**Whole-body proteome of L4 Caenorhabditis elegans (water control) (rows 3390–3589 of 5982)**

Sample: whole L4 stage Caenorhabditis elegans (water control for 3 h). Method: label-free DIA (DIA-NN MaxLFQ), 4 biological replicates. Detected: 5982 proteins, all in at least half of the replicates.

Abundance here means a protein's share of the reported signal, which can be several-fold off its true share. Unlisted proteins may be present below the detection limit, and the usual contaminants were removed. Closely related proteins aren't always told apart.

WD repeat and FYVE domain-containing protein 2 (wdfy-2): 22 ppm; Glutamyl-tRNA(Gln) amidotransferase subunit A, mitochondrial (Y41D4A.6a): 22 ppm; Vacuolar protein sorting-associated protein 18 homolog (vps-18): 22 ppm; Nudix hydrolase domain-containing protein (C50F4.16): 22 ppm; Uncharacterized protein F19C6.2 (F19C6.2): 22 ppm; T19E7.6: 22 ppm; Probable 5-formyltetrahydrofolate cyclo-ligase (Y106G6E.4): 22 ppm; C34H4.1a: 22 ppm; BTB domain-containing protein (R10E4.1): 22 ppm.
F57C12.4: 22 ppm; Phospholipid-transporting ATPase tat-1 (tat-1): 22 ppm; Vitellogenin-5 (vit-5): 22 ppm; E04F6.4: 22 ppm; E3 ubiquitin-protein ligase ubr-1 (ubr-1): 22 ppm; Putative glucosylceramidase 4 (gba-4): 22 ppm; C27B7.2: 22 ppm; Cyclin-dependent kinase 7 (cdk-7): 22 ppm; Beta-catenin-like protein hmp-2 (hmp-2): 22 ppm.
B0564.7a: 22 ppm; F01G4.4a: 22 ppm; WW domain-binding protein wbp-11 (wbp-11): 22 ppm; Target of rapamycin complex subunit LST8 (C10H11.8a): 22 ppm; Pharyngeal muscle protein 2 (phm-2): 22 ppm; Str_synth domain-containing protein (T12G3.4): 22 ppm; Cell division cycle protein 73 (cdc-73): 22 ppm; Y77E11A.7a: 22 ppm; tRNA-uridine aminocarboxypropyltransferase (Y53C12A.10): 22 ppm.
G-patch domain-containing protein (T23G7.3): 22 ppm; tRNA (adenine(58)-N(1))-methyltransferase catalytic subunit TRMT61A (W02A11.1): 22 ppm; acidPPc domain-containing protein (T06D8.3): 22 ppm; P-type domain-containing protein (D2096.3): 22 ppm; Smu-1 suppressor of mec-8 and unc-52 protein (smu-1): 22 ppm; R07E3.6: 22 ppm; Conserved oligomeric Golgi complex subunit 2 (cogc-2): 22 ppm; C15C6.3: 21 ppm; F23B12.4a: 21 ppm.
UDP-N-acetylglucosamine--peptide N-acetylglucosaminyltransferase (ogt-1): 21 ppm; Probable gamma-butyrobetaine dioxygenase (gbh-1): 21 ppm; T05F1.10: 21 ppm; Y110A7A.15a: 21 ppm; 2-(3-amino-3-carboxypropyl)histidine synthase subunit 1 (dph-1): 21 ppm; M03F4.6: 21 ppm; Queuine tRNA-ribosyltransferase accessory subunit 2 (tgt-2): 21 ppm; C44C11.1a: 21 ppm; Y38C1AA.14a: 21 ppm.
T07C12.9: 21 ppm; Putative succinate dehydrogenase [ubiquinone] cytochrome b small subunit, mitochondrial (sdhd-1): 21 ppm; Oxidored_FMN domain-containing protein (F17A9.5): 21 ppm; K11E4.4a: 21 ppm; Maestro heat-like repeat-containing protein family member 1 homolog (hpo-27): 21 ppm; Rho-associated protein kinase let-502 (let-502): 21 ppm; Lipase_GDSL domain-containing protein (W02B12.1): 21 ppm; Partitioning defective protein 6 (par-6): 21 ppm; Ribonuclease P protein subunit p29 (C15C6.4): 21 ppm.
UDENN domain-containing protein (T26A5.6a): 21 ppm; Ras-related protein Rab-33 (rab-33): 21 ppm; Evolutionarily conserved signaling intermediate in Toll pathway, mitochondrial (Y17G9B.5): 21 ppm; Probable pre-mRNA-splicing factor ATP-dependent RNA helicase mog-5 (mog-5): 21 ppm; Legumain (T28H10.3): 21 ppm; Alpha-(1,6)-fucosyltransferase (fut-8): 21 ppm; UDP-glucuronosyltransferase (ZC455.6a): 21 ppm; F41E6.9: 21 ppm; Fibrinogen C-terminal domain-containing protein (C49C8.5): 21 ppm.
Endoribonuclease dcr-1 (dcr-1): 21 ppm; Probable imidazolonepropionase (T12A2.1): 21 ppm; Lipase_3 domain-containing protein (B0035.13): 21 ppm, seen in 3 of 4; MFS domain-containing protein (C06H5.6a): 21 ppm; R01E6.2: 21 ppm, seen in 3 of 4; Vacuolar-sorting protein SNF8 (C27F2.5): 21 ppm; WD_REPEATS_REGION domain-containing protein (K02B12.3): 21 ppm; Tyrosine--tRNA ligase (K08F11.4a): 21 ppm; K02E10.4a: 21 ppm.
Thioredoxin domain-containing protein (Y52E8A.3): 21 ppm; C36B1.11: 21 ppm; Probable complex I intermediate-associated protein 30, mitochondrial (nuaf-1): 21 ppm; Deoxyhypusine synthase (dhps-1): 21 ppm; Multivesicular body subunit 12A (C06A6.3): 21 ppm; Probable cleavage and polyadenylation specificity factor subunit 1 (cpsf-1): 21 ppm; Lim and transglutaminase domain protein ltd-1 (ltd-1): 21 ppm; Xpo1 domain-containing protein (F53G2.6a): 21 ppm; Putative sodium-dependent excitatory amino acid transporter glt-3 (glt-3): 21 ppm.
Dipeptidyl peptidase family member 6 (dpf-6): 21 ppm; Uncharacterized oxidoreductase dhs-27 (dhs-27): 21 ppm; Carboxypeptidase D (F59A3.1): 21 ppm; Probable peptidyl-tRNA hydrolase 2 (C24G6.8): 21 ppm; Conserved oligomeric Golgi complex subunit 5 (C43E11.11): 21 ppm; K07F5.15: 21 ppm, seen in 3 of 4; Y41D4B.16: 21 ppm; RING-type domain-containing protein (T20F5.6): 21 ppm; ATP synthase subunit s, mitochondrial (C05C8.1a): 21 ppm.
Choline kinase A2 (cka-2): 21 ppm; M01H9.3a: 21 ppm; Helicase ssl-1 (ssl-1): 21 ppm; Maleylacetoacetate isomerase (Y53G8B.1): 21 ppm; Y39A1A.11a: 21 ppm; D1007.7: 21 ppm; Ubiquinone biosynthesis protein coq-4, mitochondrial (coq-4): 21 ppm; Pre-rRNA-processing protein pro-1 (pro-1): 21 ppm; F30A10.2: 21 ppm.
B-box type zinc finger protein ncl-1 (ZK112.2a): 21 ppm; Autophagy-related protein 5 (atg-5): 21 ppm; R09B5.6: 21 ppm; Y32H12A.5: 21 ppm; R02D5.3: 21 ppm; F26E4.2: 21 ppm; Peptidyl-prolyl cis-trans isomerase (C34D4.12a): 21 ppm; Protein pad-1 (pad-1): 21 ppm; Gamma-tubulin interacting protein 2 (gip-2): 21 ppm.
FYVE-type domain-containing protein (F22G12.4a): 21 ppm; Calcium uniporter protein, mitochondrial (mcu-1): 21 ppm, seen in 3 of 4; Transcription factor unc-37 (unc-37): 21 ppm; ZK185.3: 21 ppm; ZK856.10: 21 ppm; Triokinase\/FMN cyclase (W02H5.8): 21 ppm; Anillin-like protein 1 (ani-1): 21 ppm; tRNA (guanine(10)-N2)-methyltransferase homolog (Y71F9AL.1): 21 ppm; Sidoreflexin (C14F5.4): 21 ppm.
Molybdopterin synthase catalytic subunit (T27A3.6): 21 ppm; C46A5.6: 21 ppm; H\/ACA ribonucleoprotein complex non-core subunit NAF1 (F25H8.2): 21 ppm; Lipase_3 domain-containing protein (Y49E10.18): 21 ppm; Carn_acyltransf domain-containing protein (W01A11.5): 21 ppm; Queuine tRNA-ribosyltransferase catalytic subunit (tgt-1): 20 ppm; ATP-dependent Clp protease proteolytic subunit 1, mitochondrial (clpp-1): 20 ppm; C08F8.9: 20 ppm; C26B2.1: 20 ppm.
CRAL-TRIO domain-containing protein (F55D12.2a): 20 ppm; Neuroendocrine convertase 2 (egl-3): 20 ppm; AP-1 complex subunit mu-1-I (unc-101): 20 ppm; Ubiquitin-like protease 2 (ulp-2): 20 ppm; MFS domain-containing protein (Y51A2D.18): 20 ppm; Pre-mRNA-splicing factor 38 (D1054.14): 20 ppm; HMG box domain-containing protein (Y71H2AM.17): 20 ppm; ANK_REP_REGION domain-containing protein (K02A11.1a): 20 ppm; Mitochondrial scaffolding protein 1 (mics-1): 20 ppm.
T13F2.7: 20 ppm; Cathepsin B-like cysteine proteinase 3 (cpr-3): 20 ppm; Membrane-bound acylglycerophosphatidylinositol O-acyltransferase mboa-7 (mboa-7): 20 ppm; Ubiq_cyt_C_chap domain-containing protein (C35D10.5): 20 ppm; TPR_REGION domain-containing protein (C34B2.5): 20 ppm; F58G11.6: 20 ppm; Carm_PH domain-containing protein (K07G5.1): 20 ppm; NADH dehydrogenase [ubiquinone] 1 alpha subcomplex subunit 1 (B0205.13): 20 ppm; Signal recognition particle 14 kDa protein (F25G6.9): 20 ppm.
Alpha,alpha-trehalose-phosphate synthase [UDP-forming] 1 (tps-1): 20 ppm; N-acetylglucosamine-6-phosphate deacetylase (F59B2.3): 20 ppm; C44B7.2a: 20 ppm; Kinetochore-associated protein rod-1 (rod-1): 20 ppm; Ubiquitin carboxyl-terminal hydrolase cyk-3 (cyk-3): 20 ppm; Dysbindin protein homolog (dsbn-1): 20 ppm; AA_TRNA_LIGASE_II domain-containing protein (Y66D12A.23): 20 ppm; Vacuolar protein sorting-associated protein 26 (vps-26): 20 ppm; Y39G10AR.12a: 20 ppm.
F52C12.4a: 20 ppm; START domain-containing protein (C06H2.2): 20 ppm; Cytochrome c oxidase polypeptide VIIc (F26E4.6): 20 ppm; VWFA domain-containing protein (ZK1193.2a): 20 ppm; C53H9.3: 20 ppm; PARP-type domain-containing protein (K07C5.3): 20 ppm; Bestrophin homolog 14 (best-14): 20 ppm; M04C9.3a: 20 ppm; Thioredoxin domain-containing protein (W01B11.6): 20 ppm.
C56C10.10: 20 ppm; Y47G6A.9: 20 ppm; T18D3.1: 20 ppm; Serine/threonine-protein kinase RIO3 (riok-3): 20 ppm; DB domain-containing protein (Y65B4BM.3): 20 ppm; Abnormal cell migration protein 18 (mig-18): 20 ppm; Y71F9AL.14: 20 ppm, seen in 3 of 4; F44A6.1a: 20 ppm; FYVE-type domain-containing protein (T10G3.5a): 20 ppm.
ZC395.3a: 20 ppm; F09D1.1: 20 ppm; F35A5.1: 20 ppm; Uncharacterized protein F37A4.2 (F37A4.2): 20 ppm; tRNA (guanine(37)-N(1))-methyltransferase (C53A5.17): 20 ppm; Y43F8B.3g: 20 ppm; ZT_dimer domain-containing protein (R02F11.3b): 20 ppm; Uncharacterized protein B0495.5 (B0495.5): 20 ppm; Y54F10AM.10: 20 ppm.
TIP41-like protein (C02C2.6): 20 ppm; IWS1-like protein (F13B12.1): 20 ppm; Histone acetyltransferase (F40F12.7): 20 ppm; Adenylyl cyclase-associated protein (F41G4.2b): 20 ppm; K02E10.2a: 20 ppm; Glyco_hydro_63 domain-containing protein (R03E9.2): 20 ppm; Y37D8A.11a: 20 ppm; Y106G6D.7: 20 ppm; TTC7_N domain-containing protein (Y39A3CR.3a): 20 ppm.
Serine/threonine-protein kinase mig-15 (mig-15): 20 ppm; Beta-lactamase domain-containing protein (M05D6.4): 20 ppm; Sex-determining protein fem-1 (fem-1): 20 ppm; ER membrane protein complex subunit 7 homolog (C35D10.1): 20 ppm; F49E10.2b: 20 ppm; F13D12.9: 20 ppm; Exosome complex component 10 homolog (crn-3): 20 ppm; Mediator of RNA polymerase II transcription subunit 13 (let-19): 20 ppm; Chromo domain-containing protein (ZK973.2): 20 ppm.
Clat_adaptor_s domain-containing protein (Y48G8AL.14): 20 ppm; ATP synthase subunit C lysine N-methyltransferase (Y39A1A.21): 20 ppm.